Title: Homo sapiens PHF20L1, PHD finger protein 20-like protein 1 [A8MW92]

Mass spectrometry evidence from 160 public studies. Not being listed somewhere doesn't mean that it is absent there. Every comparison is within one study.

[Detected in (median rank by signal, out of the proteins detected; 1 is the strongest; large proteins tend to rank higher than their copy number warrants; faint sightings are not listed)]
  Ewing sarcoma cells  #1700 of 7300 (1 study)
  cortical organoids  #1900 of 6100 (1 study)
  iPSC-derived neuronal cells  #2100 of 7600 (1 study)
  iPSC-derived neural cells  #2300 of 8300 (1 study)
  RC-K8 cells  #2400 of 7800 (1 study)
  KBM-7 cells  #2400 of 7500 (1 study)
  cortical plate  #1500 of 2600 (1 study)
  brain organoids (Homo sapiens with Oropouche virus)  #2200 of 5200 (1 study)
  skeletal muscle  #2200 of 5100 (1 study)
  iPSC-derived cardioids  #2100 of 4600 (1 study)
  OCI-Ly1 cells  #2900 of 7900 (1 study)
  JJN-3 cells  #3100 of 8400 (1 study)
  MAST109 cells  #3200 of 8700 (1 study)
  T-ALL cells  #3000 of 7500 (1 study)
  cerebral organoids  #3000 of 7500 (3 studies, 2300 to 3800)
  A549 cells (Homo sapiens with Influenza A virus)  #3200 of 8600 (1 study)
  D283 Med cells  #3500 of 9600 (1 study)
  KG-1a cells  #2900 of 6000 (1 study)
  Mast97 cells  #3600 of 8700 (1 study)
  KCNR cells  #3600 of 8700 (1 study)
  K029A cells  #3200 of 6600 (1 study)
  neurons  #3000 of 5800 (1 study)
  Ewing sarcoma xenograft tumors (Homo sapiens with Mus musculus)  #3000 of 5600 (1 study)
  SH-SY5Y cells  #3800 of 8700 (7 studies, 1400 to 5800)
  MOLT-4 cells  #3200 of 6100 (1 study)
  KG-1 cells  #3200 of 6000 (1 study)
  A549 cells  #3600 of 8000 (4 studies, 3600 to 6200)
  CD4+ T cells  #3700 of 7700 (2 studies, 3100 to 4300)
  MM.1S cells  #3700 of 7600 (2 studies, 3300 to 4100)
  U937 cells  #3600 of 7300 (1 study)
  K562 cells  #3700 of 7300 (5 studies, 3300 to 4900)
  Jurkat cells  #3600 of 7100 (4 studies, 1800 to 5800)
  double-positive cells  #3300 of 5800 (1 study)
  PL-21 cells  #3300 of 5700 (1 study)
  Kasumi-1 cells  #3400 of 5900 (1 study)
  NCI-H1568 cells  #3800 of 7200 (1 study)
  SEM cells  #4000 of 8100 (1 study)
  midbrain organoids  #3600 of 6300 (1 study)
  RS4;11 cells  #3400 of 5800 (1 study)
  Flp-In T-REx 293 cells  #4100 of 8300 (1 study)
  Merkel cell carcinoma xenograft tumor (Homo sapiens with Mus musculus)  #4700 of 11000 (1 study)
  MV4-11 cells  #3500 of 6000 (1 study)
  NB4 cells  #3500 of 6000 (1 study)
  TEX cells  #3800 of 6800 (1 study)
  A2780 cells  #4000 of 7300 (1 study)
  HEL92.1.7 cells  #3500 of 5800 (1 study)
  dentate gyrus  #3300 of 4900 (1 study)
  THP-1 cells  #3600 of 6000 (2 studies, 3500 to 3700)
  neural progenitor cells  #3800 of 6700 (2 studies, 3800 to 3900)
  KYSE-270 cells  #4300 of 8300 (1 study)
  LGG275 astrocytoma cells  #3500 of 5300 (1 study)
  SET-2 cells  #3700 of 5900 (1 study)
  MEL202 R625G-DEG cells  #4300 of 7900 (1 study)
  telencephalic organoids  #3800 of 5900 (1 study)
  A375 cells  #4400 of 8000 (3 studies, 4300 to 5400)
  OCI-AML2 cells  #3900 of 6100 (1 study)
  HCT116 cells  #4600 of 8500 (6 studies, 4100 to 6200)
  BT-20 cells  #4500 of 8100 (1 study)
  NCI-H660 cells  #4900 of 9500 (1 study)
  MCF7 cells  #4400 of 7600 (7 studies, 560 to 5200)
  HL-60 cells  #3800 of 5700 (1 study)
  ME-1 cells  #3900 of 5800 (1 study)
  osteosarcoma cells  #4300 of 7100 (1 study)
  iPSC-derived neurons  #4600 of 8100 (3 studies, 4400 to 5500)
  embryonic stem cells  #4900 of 9200 (2 studies, 4000 to 5900)
  HAP1 cells  #4300 of 7100 (1 study)
  NB1 cells  #4200 of 6700 (1 study)
  medulloblastoma  #4500 of 7700 (2 studies, 3700 to 5400)
  SIG-M5 cells  #4000 of 5800 (1 study)
  COR-L24 cells  #4800 of 8500 (1 study)
  induced neurons  #4600 of 7800 (2 studies, 3000 to 6200)
  NALM-6 cells  #4700 of 8100 (1 study)
  1321N1 cells  #5400 of 11000 (1 study)
  Hs 578T cells  #4000 of 5800 (1 study)
  LP-1 cells  #4700 of 8100 (1 study)
  PANC-1 cells  #4600 of 7600 (2 studies, 3900 to 5300)
  RKO cells  #4500 of 7000 (1 study)
  U2OS cells  #4600 of 7400 (5 studies, 2100 to 6500)
  induced pluripotent stem cells  #4700 of 7800 (1 study)
  giant cell tumor of bone cells  #4500 of 7000 (1 study)
  N/TERT-1 keratinocytes  #4500 of 6900 (1 study)
  LS180 cells  #5700 of 11000 (1 study)
  OVCAR-8 cells  #4400 of 6600 (1 study)
  CD34+ hematopoietic stem/progenitor cells  #4600 of 7000 (1 study)
  TIG-3 cells  #4500 of 6700 (1 study)
  OVCAR-3 cells  #4700 of 7300 (1 study)
  MDA-MB-468 cells  #5700 of 11000 (1 study)
  lymphoma cell lines  #5300 of 9100 (1 study)
  HEK293 cells  #5200 of 8900 (5 studies, 3400 to 6000)
  cardiac organoids  #4500 of 6600 (1 study)
  Huh7 cells  #5800 of 11000 (1 study)
  THP-1 macrophages  #4700 of 7100 (1 study)
  iPSC-derived cardiomyocytes  #5900 of 11000 (1 study)
  iPSC-derived retinal pigment epithelium  #4900 of 7600 (1 study)
  ARPE-19 cells  #5200 of 8300 (1 study)
  fibroblasts (Homo sapiens with Human betaherpesvirus 5)  #4700 of 6900 (1 study)
  bone marrow mesenchymal stem cells  #4800 of 7100 (1 study)
  OV231 cells  #4900 of 7200 (1 study)
  IMR-90 cells  #5300 of 8500 (1 study)
  SK-MEL-28 cells  #6000 of 11000 (1 study)
  22Rv1 cells  #5000 of 7300 (1 study)
  NCI-H929 cells  #5400 of 8500 (1 study)
  THP-1 macrophages (Homo sapiens with Vaccinia virus)  #5000 of 7200 (1 study)
  BT-549 cells  #5100 of 7500 (1 study)
  HT-1080 cells  #5500 of 8900 (1 study)
  MDA-MB-231 cells  #5800 of 9500 (2 studies, 5000 to 6600)
  cancer cell lines  #5100 of 7300 (1 study)
  HT-29 cells  #5700 of 9100 (3 studies, 4800 to 6700)
  medulloblastoma tumor  #5400 of 8300 (1 study)
  prostate cancer cells  #5900 of 9600 (1 study)
  prefrontal cortex  #5600 of 8500 (1 study)
  embryoid bodies  #5700 of 8900 (1 study)
  HEK293T cells  #6000 of 9000 (4 studies, 2800 to 6700)
  TT cells  #5700 of 8100 (1 study)
  T-REx-293 cells  #5900 of 8900 (1 study)
  iPSC-derived dopaminergic neurons  #5900 of 8800 (1 study)
  foreskin fibroblasts  #6100 of 8800 (1 study)

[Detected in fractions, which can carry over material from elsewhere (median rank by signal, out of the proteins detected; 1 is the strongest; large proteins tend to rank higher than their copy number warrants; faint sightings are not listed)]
  Huh7 cells, nucleus  #770 of 4200 (1 study)
  RPE1 cells, chromatin  #1200 of 4600 (1 study)
  HEK293 cells, chromatin  #1300 of 4500 (1 study)

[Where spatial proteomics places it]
  nucleus, including speckles  HCC827 cells, MCF7 cells, NCI-H322 cells, U251 cells
  nucleus  NCI-H1568 cells, NCI-H727 cells, iNeurons

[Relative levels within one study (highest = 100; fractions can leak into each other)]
  autonomic ganglia cancer cell lines 100, bone cancer cell lines 93, upper aerodigestive tract cancer cell lines 67, endometrium cancer cell lines 64, down to liver cancer cell lines 43
  HCC1569 cells 100, HCC1954 cells 94, HCC1187 cells 90, HCC1937 cells 74, down to SK-BR-3 cells 55
  KYSE-270 cells 100, COR-L24 cells 88, TT cells 43, SU.86.86 cells 33
  fractions of neural stem cells: nucleus 100, whole 26, cytosol 15

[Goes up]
  human A431 epidermoid carcinoma cells | gefitinib (48 h) vs untreated, both with BCL6 siRNA | 1.4× (n=3)
  human cerebral organoids derived from stem cells | day 25 vs day 0 of differentiation | 1.4× (n=4)
  human cerebral organoids derived from stem cells | day 43 vs day 0 of differentiation | 1.6× (n=4)
  human cerebral organoids derived from stem cells | day 70 vs day 0 of differentiation | 1.5× (n=4)
  human cerebral organoids derived from stem cells | day 120 vs day 0 of differentiation | 1.5× (n=4)
  10-week cortical organoids differentiated from human induced pluripotent stem cells vs human induced pluripotent stem cells (UCLiOO017-A-1 line) | cortical organoids (IDMA medium) vs undifferentiated iPSCs | 66× (n=3)
  10-week cortical organoids differentiated from human induced pluripotent stem cells vs human induced pluripotent stem cells (UCLiOO017-A-1 line) | cortical organoids (BrainPhys medium) vs undifferentiated iPSCs | 34× (n=3)
  human neural stem cells differentiated in culture for 14 days vs human neural stem cells in culture | 14 days of differentiation (PBS) vs undifferentiated | 2.1× (n=3)
  embryoid bodies differentiated from human hi12 iPSCs vs human hi12 induced pluripotent stem cells | embryoid bodies vs iPSCs | 2.3× (n=3)
  human HCT116 cells with auxin-inducible degron-tagged UPF1 | auxin-induced UPF1 depletion (12 h) vs DMSO | 1.7× (n=3)
  human HCT116 cells with auxin-inducible degron-tagged UPF1 | auxin-induced UPF1 depletion (15 h) vs DMSO | 1.8× (n=5)
  human HCT116 cells with auxin-inducible degron-tagged UPF1 | auxin-induced UPF1 depletion (18 h) vs DMSO | 1.9× (n=5)
  human HCT116 cells with auxin-inducible degron-tagged UPF1 | auxin-induced UPF1 depletion (24 h) vs DMSO | 2× (n=4)
  human HFFF-TERT fibroblasts | MG132 (from 2 h after infection) vs no MG132, in vaccinia virus infection at 12 h | 1.6× (n=3)
  human HMC3 microglial cells | Torin2 (24 h) vs DMSO | 1.7× (n=3)
  human IMR90 lung fibroblasts | 8 uM Bortezomib (4 h) vs untreated, senescent cells | 1.7× (n=4)
  human hiPSC-derived Ngn2-induced neurons vs human hiPSCs | Ngn2-induced neurons (18 days) vs hiPSCs | 3.2× (n=2)
  H9 human embryonic stem cells differentiating into induced neurons by NGN2 induction | day 1 vs day 0 of neuronal differentiation | 2× (n=2)
  H9 human embryonic stem cells differentiating into induced neurons by NGN2 induction | day 2 vs day 0 of neuronal differentiation | 1.7× (n=2)
  H9 human embryonic stem cells differentiating into induced neurons by NGN2 induction | day 4 vs day 0 of neuronal differentiation | 2.2× (n=2)
  H9 human embryonic stem cells differentiating into induced neurons by NGN2 induction | day 6 vs day 0 of neuronal differentiation | 2.4× (n=2); this study has 3 more such comparisons
  human KOLF2.1J iPSCs differentiated into neurons in culture | day 3 of neuronal differentiation vs undifferentiated iPSCs | 1.9× (n=5)
  human KOLF2.1J iPSCs differentiated into neurons in culture | day 7 of neuronal differentiation vs undifferentiated iPSCs | 2.9× (n=5)
  human KOLF2.1J iPSCs differentiated into neurons in culture | day 10 of neuronal differentiation vs undifferentiated iPSCs | 2.4× (n=5)
  human KOLF2.1J iPSCs differentiated into neurons in culture | day 14 of neuronal differentiation vs undifferentiated iPSCs | 1.8× (n=5)
  human NGN3-inducible iPSC-derived neurons (NGN3m line) differentiated in culture | day 5 vs day 0 of doxycycline-induced NGN3 differentiation | quantified only in Day 5 (n=3)
  human NGN3-inducible iPSC-derived neurons (NGN3m line) differentiated in culture | day 5 vs day 3 of doxycycline-induced NGN3 differentiation | 2.9× (n=3)
  human Ff-I01 iPSCs differentiated into hepatocyte-like cells in 2D culture | day 7 of differentiation vs day 0 iPSCs | 2.6× (n=3)
  human Ff-I01 iPSCs differentiated into hepatocyte-like cells in 2D culture | day 9 of differentiation vs day 0 iPSCs | 2.4× (n=3)
  human Ff-I01 iPSCs differentiated into hepatocyte-like cells in 2D culture | day 11 of differentiation vs day 0 iPSCs | 2× (n=3)
  human Ff-I01 iPSCs differentiated into hepatocyte-like cells in 2D culture | day 13 of differentiation vs day 0 iPSCs | 1.9× (n=3)
  human K562 cells stably transduced with a lentiviral vector | LIN28A overexpression vs empty vector | 1.5× (n=3)
  human MCF-7 breast cancer cells FACS-sorted from 3D spheroids | co-culture with neural progenitor cells vs spheroids alone | 1.4× (n=4)
  hSYN1::dTomato-positive cells FACS-sorted from telencephalic organoids grown from human H9 dual reporter stem cells | day 120 vs day 40 in hSYN1::dTomato+ neurons | 2.1× (n=3)
  human ReNcell neural stem cells differentiated into neurons | day 3 vs day 0 of neuronal induction, 2D culture | 1.4× (n=2)
  human ReNcell neural stem cells differentiated into neurons | day 18 vs day 0 of neuronal induction, 2D culture | 1.4× (n=2)
  human ReNcell neural stem cells differentiated into neurons | day 8 vs day 0 of neuronal induction, 3D culture | 1.5× (n=2)
  human ReNcell neural stem cells differentiated into neurons | day 18 vs day 0 of neuronal induction, 3D culture | 1.7× (n=2)
  human SH-SY5Y neuroblastoma cells | retinoic acid in 3% FBS for 6 days vs undifferentiated | 1.8× (n=3)

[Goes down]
  primary B cells isolated from human peripheral blood and cultured | EBV infection (4 days) vs uninfected | 1.6× (n=3)
  primary B cells isolated from human peripheral blood and cultured | EBV infection (7 days) vs uninfected | 1.6× (n=3)
  primary B cells isolated from human peripheral blood and cultured | EBV infection (14 days) vs uninfected | 1.7× (n=3)
  primary B cells isolated from human peripheral blood and cultured | EBV infection (28 days) vs uninfected | 1.7× (n=3)
  cultured human cells | covalent PIN1 inhibitor CL41 vs DMSO | 1.3× (n=2)
  human HEK293 wild-type cells | hypoxia (1% O2, 1 week) vs normoxia (21% O2) | 2.3× (n=3)
  human HEK293T cells | cysteine-free medium vs complete medium (24 h) | 2.6× (n=4)
  human HMC3 microglia cells | PLD3 knockout vs wild type | 1.6× (n=3)
  NP-40-insoluble fraction of human IMR90 lung fibroblasts | replicative senescent vs proliferative, both ATP-supplemented | 1.6× (n=4)
  proliferative early-passage human IMR90 lung fibroblasts | Inflachromene (5 days) vs untreated | 1.9× (n=3)
  human IMR90 lung fibroblasts | replicative senescence vs proliferative cells | 1.6× (n=4)
  human iPSC-derived cells carrying doxycycline-inducible NGN2, cultured feeder-free | day 7 of neuronal induction vs undifferentiated iPSCs | 2.5× (n=3)
  human iPSC-derived cells carrying doxycycline-inducible NGN2, cultured feeder-free | day 14 of neuronal induction vs undifferentiated iPSCs | 1.8× (n=3)
  NP-40-soluble proteins of human K562 cells | heat shock (0 h recovery) vs mock shock | 2.7× (n=3)
  NP-40-soluble proteins of human K562 cells | heat shock (1 h recovery) vs mock shock | 1.8× (n=3)
  human MDA-MB-231 breast cancer cells | palbociclib (7 days) vs DMSO, in serum-containing medium | 2.1× (n=2)
  human MDA-MB-231 breast cancer cells | palbociclib (7 days) vs DMSO, serum-free medium for the last 24 h | 2.2× (n=3)
  human PaTu-8902 pancreatic cancer cells | 5 uM brequinar (7 days) vs DMSO | 1.8× (n=3)
  human RD-ES Ewing sarcoma cells with doxycycline-inducible EWSR1-FLI1 shRNA | doxycycline-induced EWSR1-FLI1 knockdown vs untreated | 1.7× (n=3)
  human SH-SY5Y neuroblastoma cells | differentiation for 10 days vs undifferentiated, wild type | 1.8× (n=3)
  human U251 glioblastoma cells under continuous temozolomide treatment | temozolomide for 3 days vs untreated | 1.5× (n=5)
  human WI-38 fibroblast cells | aging vs control | 2.7×

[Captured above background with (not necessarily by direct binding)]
  anti-FLAG pull-downs from nuclear extract of human induced pluripotent stem cells | MBD3-3xFLAG pull-down vs untagged control pull-down | quantified only in MBD3-FLAG (n=3)
  anti-FLAG pull-downs from human THP1 cells | FLAG-KANSL2 pull-down vs parental cells without tag | 68000× (n=4)
  anti-FLAG pull-downs from human THP1 cells | FLAG-KANSL3 pull-down vs parental cells without tag | 39000× (n=4)
  anti-FLAG pull-downs from human THP1 cells | FLAG-KAT8 pull-down vs parental cells without tag | 40000× (n=4)

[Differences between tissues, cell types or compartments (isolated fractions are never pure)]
  Homo sapiens CD4+ T cells | nucleus vs cytosol, resting cells | 8.4× higher (n=3)
  sorted cells of the IDH1-mutant astrocytoma-derived line LGG275 after growth factor withdrawal | CD44-negative GLAST-negative oligodendrocyte-like cells vs CD44-positive GLAST-positive astrocyte-like cells | 1.7× higher (n=3)
  human neural stem cells | nucleus vs whole cell input | 3.8× higher (n=4)
  human neural stem cells | nucleus vs cytosol | 6.2× higher (n=4)
  Homo sapiens | hSYN1::dTomato+ neurons vs SOX2::EGFP+ progenitors at day 40 | 1.7× higher (n=3)
  Homo sapiens | hSYN1::dTomato+ neurons vs SOX2::EGFP+ progenitors at day 60 | 2.1× higher (n=3)
  Homo sapiens | hSYN1::dTomato+ neurons vs SOX2::EGFP+ progenitors at day 90 | 2.5× higher (n=3)
  Homo sapiens | hSYN1::dTomato+ neurons vs SOX2::EGFP+ progenitors at day 120 | 2.6× higher (n=3)

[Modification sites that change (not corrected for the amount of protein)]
  K824 acetylation (A8MW92): human HAP1 cells | MS-275 (3 µM, 24 h) vs untreated | 1.4× lower (n=3)
  S313 phosphorylation (A8MW92): human cardiac myocytes (HCM) in culture | 10% serum (10 min) vs untreated | 2.6× higher (n=4)
  S432 phosphorylation (A8MW92): human PANC-1 pancreatic carcinoma cells | vvDD-IL2 vaccinia virus infection vs mock | 1.5× higher (n=4)
  S433 phosphorylation (A8MW92): human BL-2 Burkitt lymphoma cells | 30 min anti-IgM stimulation vs unstimulated, both with DMSO solvent | 2.1× higher (n=2)
  S433 phosphorylation (A8MW92): human D425 medulloblastoma cells | bFGF (50 ng/ml, 5 min) vs PBS, both with DMSO pretreatment | 1.3× higher (n=3)
  S433 phosphorylation (A8MW92): human D425 medulloblastoma cells | bFGF (50 ng/ml, 5 min) vs PBS, both with Prostetin pretreatment | 1.3× higher (n=3)
  S433 phosphorylation (A8MW92): human HaCaT cells | 10% serum (10 min) vs untreated | 2.5× higher (n=4)
  S435 phosphorylation (A8MW92): human BL-2 Burkitt lymphoma cells | 30 min anti-IgM stimulation vs unstimulated, both with DMSO solvent | 2.9× higher (n=2)
  S435 phosphorylation (A8MW92): human PANC-1 pancreatic carcinoma cells | vvDD-IL2 vaccinia virus infection vs mock | 1.7× higher (n=4)
  S478 phosphorylation (A8MW92): human HaCaT cells | 10% serum (10 min) vs untreated | 16× higher (n=4)
  T420 phosphorylation (A8MW92): human BT-474 cells | 10% serum (10 min) vs untreated | 57× higher (n=4)
  T420 phosphorylation (A8MW92): human cardiac myocytes (HCM) in culture | 10% serum (10 min) vs untreated | 13× higher (n=4)
  T420 phosphorylation (A8MW92): human DLD-1 cells | 10% serum (10 min) vs untreated | 24× higher (n=4)
  T420 phosphorylation (A8MW92): human HaCaT cells | 10% serum (10 min) vs untreated | 79× higher (n=4)
  T420 phosphorylation (A8MW92): human ML-1 cells | 10% serum (10 min) vs untreated | 7.2× higher (n=4)
  Y586 phosphorylation (A8MW92): human cardiac myocytes (HCM) in culture | 10% serum (10 min) vs untreated | 5.8× higher (n=4)